Title: Stomach proteome of elderly versus juvenile female rhesus macaques

Whole stomach was sampled from female rhesus macaques aged about 3 years and from animals aged 23 to 27 years, and proteins were quantified by data-independent acquisition mass spectrometry. The comparison is part of a multi-tissue study of how primate organs change with age.

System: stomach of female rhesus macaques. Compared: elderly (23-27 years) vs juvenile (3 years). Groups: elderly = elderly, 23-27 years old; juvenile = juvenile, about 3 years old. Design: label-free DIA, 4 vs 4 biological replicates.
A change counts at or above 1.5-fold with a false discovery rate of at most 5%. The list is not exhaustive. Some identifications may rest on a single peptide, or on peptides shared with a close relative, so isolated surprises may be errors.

Of 6325 proteins compared, 9 were higher and 5 lower in “elderly” than in “juvenile”.

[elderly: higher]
gene or accession,name,factor
APCS,Pentraxin family member,32-fold
EGK_09567,Collectin-12,11-fold
A0A1D5RBG8,,8-fold
A0A1D5RJS4,,6-fold

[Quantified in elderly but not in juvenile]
gene or accession,accession,name,replicates detected
XDH,F6ZX14,Xanthine dehydrogenase/oxidase,4/4
WISP2,G7N4S0,CCN family member 5,4/4
EGK_11230,G7MK11,C1q domain-containing protein,4/4
Q9BDZ0,Q9BDZ0,Elastin,4/4
F7HTW8,F7HTW8,,4/4

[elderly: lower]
symbol,accession,description,factor
DZIP1L,F6QQ20,DAZ interacting zinc finger protein 1 like,2.9-fold

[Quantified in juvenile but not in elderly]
id,accession,name,replicates detected
RBM23,F7H1B1,RNA binding motif protein 23,4/4
ELF1,F7B6D9,E74 like ETS transcription factor 1,4/4
BTLA,F7D7B9,B- and T-lymphocyte attenuator,4/4
G7MSK1,G7MSK1,,4/4

Serum amyloid P component (APCS) rises most strongly in old stomach, and elastin is detected only in the old animals. APCS binds elastic fibres and amyloid deposits, so its rise fits age-related remodelling of the extracellular matrix. Middle-aged animals fall partway between the two groups.